# Gpd1 (Glycerol-3-phosphate dehydrogenase [NAD(+)], cytoplasmic) in Mus musculus (entries 1 to 160 of 321)

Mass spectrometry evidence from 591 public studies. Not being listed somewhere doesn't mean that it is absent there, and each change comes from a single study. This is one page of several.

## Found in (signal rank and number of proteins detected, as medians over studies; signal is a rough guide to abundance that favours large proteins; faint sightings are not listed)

brown adipose tissue | #10 of 3800 (12 studies, middle half 5 to 16)
adipose tissue | #18 of 6500 (1 study)
3T3-L1 adipocytes | #15 of 2200 (1 study)
subcutaneous adipose tissue | #33 of 6200 (2 studies, 21 to 45)
subcutaneous white adipose tissue | #34 of 6100 (3 studies, 32 to 62)
gonadal adipose tissue | #37 of 6400 (1 study)
epididymal white adipose tissue | #49 of 4800 (5 studies, 31 to 62)
rectus femoris muscle | #40 of 2700 (1 study)
muscle | #46 of 3500 (3 studies, 44 to 54)
visceral adipose tissue | #66 of 6300 (2 studies, 24 to 110)
extensor digitorum longus muscle | #60 of 3400 (2 studies, 32 to 88)
skeletal muscle | #67 of 3000 (18 studies, middle half 56 to 130)
quadriceps muscle | #72 of 3100 (3 studies, 53 to 79)
gonadal white adipocytes | #120 of 7600 (1 study)
gastrocnemius muscle | #68 of 2300 (8 studies, middle half 46 to 76)
tibialis anterior muscle | #70 of 1900 (4 studies, 65 to 140)
submandibular gland | #110 of 3900 (1 study)
triceps brachii muscle | #87 of 2000 (1 study)
lens fiber cells | #100 of 2300 (1 study)
tendon | #130 of 3600 (1 study)
kidney tubules | #170 of 6100 (2 studies, 120 to 220)
primary hepatocytes | #160 of 4900 (2 studies, 140 to 180)
midbrain | #160 of 5100 (1 study)
liver | #170 of 4300 (99 studies, middle half 120 to 230)
aortic arch | #110 of 1700 (3 studies, 78 to 970)
kidney | #180 of 4800 (28 studies, middle half 140 to 260)
diaphragm | #240 of 6100 (1 study)
gonadal white adipose tissue | #100 of 1000 (1 study)
aorta | #190 of 2800 (6 studies, 140 to 2500)
flexor digitorum brevis muscle | #140 of 1700 (1 study)
kidney (Mus musculus with Mouse kidney parvovirus) | #180 of 2100 (1 study)
cerebellum | #230 of 3600 (11 studies, middle half 150 to 270)
hepatocytes | #260 of 3600 (6 studies, 110 to 430)
spinal cord | #250 of 3300 (6 studies, 160 to 480)
testis | #320 of 5500 (8 studies, middle half 280 to 590)
back skin | #260 of 3600 (1 study)
sciatic nerve | #320 of 5500 (6 studies, 170 to 400)
muscle-tendon junction | #260 of 3400 (1 study)
intestine | #350 of 6000 (4 studies, 59 to 710)
small intestine | #340 of 5200 (3 studies, 290 to 530)
mammary xenograft tumor (Homo sapiens with Mus musculus) | #460 of 8100 (1 study)
soleus muscle | #300 of 3500 (8 studies, middle half 240 to 410)
peripheral nerve | #280 of 2900 (1 study)
kidney cortex | #220 of 1700 (2 studies, 210 to 230)
jejunum | #360 of 4500 (4 studies, 120 to 1700)
synovial fluid | #240 of 2000 (1 study)
neuroblastoma tumor | #500 of 8200 (2 studies, 370 to 630)
plantaris muscle | #95 of 300 (1 study)
small intestine epithelium | #370 of 4200 (2 studies, 290 to 440)
prefrontal cortex | #440 of 5600 (4 studies, 300 to 740)
dentate gyrus granule cell layer | #370 of 3700 (1 study)
Paneth cells (Mus musculus with Salmonella enterica) | #410 of 4600 (1 study)
splenic red pulp macrophages | #490 of 6400 (1 study)
spinal cord stem cell cultures | #430 of 4900 (1 study)
Paneth cells | #420 of 4600 (1 study)
thalamus | #460 of 5200 (2 studies, 300 to 620)
dorsal root ganglion | #580 of 7900 (3 studies, 340 to 720)
carotid artery | #120 of 300 (1 study)
corpus callosum | #480 of 5100 (2 studies, 400 to 550)
intestinal organoids | #460 of 4600 (3 studies, 300 to 700)
glomerulus | #440 of 4200 (5 studies, 380 to 1800)
cortical astrocytes | #560 of 6500 (1 study)
frontal cortex | #470 of 4200 (3 studies, 380 to 920)
cerebral cortex | #500 of 4800 (14 studies, middle half 300 to 660)
thymus | #680 of 7900 (2 studies, 82 to 1300)
lacrimal gland | #290 of 1500 (1 study)
suprachiasmatic nucleus | #300 of 1500 (1 study)
right atrium | #580 of 5500 (2 studies, 490 to 660)
thoracic aorta | #520 of 4400 (2 studies, 250 to 780)
blood plasma (Mus musculus with Candida albicans) | #170 of 450 (1 study)
cortex | #520 of 4200 (3 studies, 440 to 580)
brain | #530 of 4300 (43 studies, middle half 400 to 760)
AML12 cells | #520 of 4100 (3 studies, 400 to 640)
hippocampal slice culture | #340 of 1800 (1 study)
hippocampus | #520 of 4100 (48 studies, middle half 400 to 650)
sublingual gland | #510 of 3900 (1 study)
striatum | #580 of 4700 (11 studies, middle half 480 to 660)
olfactory bulb | #510 of 3600 (3 studies, 490 to 1000)
forebrain excitatory neurons | #590 of 4700 (1 study)
ventral tegmental area | #500 of 3200 (1 study)
pancreas | #740 of 7000 (3 studies, 550 to 1000)
abscess interface (Mus musculus with Staphylococcus aureus) | #420 of 2200 (1 study)
heart | #530 of 3400 (35 studies, middle half 400 to 710)
left atrium | #660 of 5300 (2 studies, 500 to 830)
left ventricle | #630 of 4700 (6 studies, 460 to 1100)
right ventricle | #650 of 4800 (4 studies, 500 to 820)
cecum | #640 of 4200 (1 study)
urine | #360 of 1300 (2 studies, 340 to 380)
alveolar type 2 cells | #610 of 3700 (1 study)
hippocampal CA pyramidal cell layer | #620 of 3800 (1 study)
bone marrow | #800 of 6200 (3 studies, 260 to 880)
reprogrammed hepatocytes | #650 of 3800 (1 study)
blood plasma | #400 of 1400 (3 studies, 190 to 470)
heart infarct border zone | #570 of 2900 (1 study)
Purkinje cells | #550 of 2600 (1 study)
intestinal epithelial cells | #930 of 7300 (1 study)
podocytes | #660 of 3500 (1 study)
cardiomyocytes | #480 of 1800 (3 studies, 250 to 580)
heart left ventricle | #570 of 2500 (8 studies, middle half 420 to 650)
ear dermis | #500 of 2000 (1 study)
skin | #850 of 5400 (2 studies, 280 to 1400)
gastric epithelial cells | #800 of 4400 (1 study)
paw skin | #1000 of 6900 (2 studies)
astrocytes | #1000 of 6800 (2 studies, 450 to 1600)
dentate gyrus | #770 of 3800 (2 studies, 570 to 980)
forebrain | #860 of 4700 (2 studies, 820 to 910)
motor cortex | #570 of 2100 (1 study)
inhibitory forebrain neurons | #780 of 3800 (1 study)
kidney glomerulus | #1200 of 8800 (1 study)
cortical GFP-negative cells | #870 of 4700 (1 study)
pancreatic islets | #980 of 5700 (6 studies, 570 to 1300)
glomeruli | #1300 of 9700 (1 study)
B16 cells | #970 of 5600 (1 study)
neural stem cells | #830 of 4000 (3 studies, 300 to 2700)
medial prefrontal cortex | #650 of 2400 (1 study)
type II pneumocytes | #530 of 1600 (1 study)
brain interstitial fluid | #300 of 510 (1 study)
brainstem | #770 of 3300 (1 study)
stomach | #1200 of 7700 (3 studies, 750 to 2100)
blood serum | #310 of 520 (1 study)
kidney abscess (Mus musculus with Staphylococcus aureus) | #650 of 2100 (1 study)
proximal colon | #1100 of 5900 (1 study)
primary neurons | #1400 of 9200 (1 study)
hippocampal graft (Homo sapiens with Mus musculus) | #1300 of 7600 (1 study)
cortico-hippocampal neurons | #970 of 3800 (1 study)
iKras PDAC cells | #1100 of 5100 (1 study)
prostate | #890 of 3100 (2 studies, 310 to 1500)
hypothalamus | #1000 of 3900 (7 studies, 490 to 2000)
cerebrospinal fluid | #740 of 1900 (3 studies, 670 to 1100)
cancer-associated fibroblasts | #1300 of 5500 (1 study)
lung tumor | #1200 of 5000 (2 studies, 390 to 2000)
pelvis | #1300 of 6100 (1 study)
B16-F10 cells | #1500 of 7400 (1 study)
back skin dermis | #760 of 1900 (1 study)
ileum | #700 of 1600 (3 studies, 440 to 730)
lung | #1300 of 5400 (20 studies, middle half 880 to 1700)
pancreatic cancer cells | #1500 of 7100 (1 study)
cochlea | #660 of 1300 (1 study)
spleen | #1700 of 8100 (7 studies, 310 to 3800)
ventral mesencephalon | #730 of 1500 (1 study)
colon epithelial cells | #1600 of 6800 (3 studies, 1400 to 1800)
saliva | #910 of 2200 (1 study)
spinal cord neural stem cells | #1400 of 5400 (1 study)
microglia | #1500 of 6100 (8 studies, middle half 1400 to 1800)
distal colon | #1500 of 6000 (1 study)
skeletal muscle fibers | #820 of 1700 (2 studies, 720 to 930)
caudate putamen | #790 of 1500 (1 study)
forepaw | #890 of 1800 (1 study)
cortical cultures (Mus musculus with Human alphaherpesvirus 1) | #1300 of 4100 (1 study)
colon | #1200 of 3400 (11 studies, middle half 900 to 1600)
hippocampal neurons | #1800 of 7300 (2 studies, 1600 to 2100)
brain endothelial cells | #1500 of 4900 (4 studies, 1400 to 2500)
nucleus accumbens | #980 of 1900 (3 studies, 650 to 1100)
large intestine | #2000 of 7300 (1 study)
renal proximal tubule cells | #1100 of 2000 (1 study)
femur | #1500 of 3700 (2 studies, 710 to 2200)
circle of Willis | #1600 of 4000 (1 study)
alveolar macrophages | #1600 of 4000 (1 study)
sperm | #1700 of 4600 (2 studies, 880 to 2600)
liver sinusoidal endothelial cells | #2100 of 6500 (1 study)